# CPSF6 – Cleavage and polyadenylation specificity factor subunit 6, Equus caballus

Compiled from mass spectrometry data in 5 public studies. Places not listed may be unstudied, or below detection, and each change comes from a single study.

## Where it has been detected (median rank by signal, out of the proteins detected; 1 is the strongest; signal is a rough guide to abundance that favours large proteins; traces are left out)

- superficial digital flexor tendon; #660 of 4600 (1 study)
- deep digital flexor tendon; #670 of 3900 (1 study)
- common digital extensor tendon; #670 of 3800 (1 study)
- endometrium; #920 of 2000 (1 study)
- articular cartilage; #1300 of 3000 (1 study)
- myofibroblasts; #2000 of 3200 (1 study)
- right atrium; #3100 of 4800 (1 study)
- right ventricle; #3100 of 4600 (1 study)
- left ventricle; #3100 of 4500 (1 study)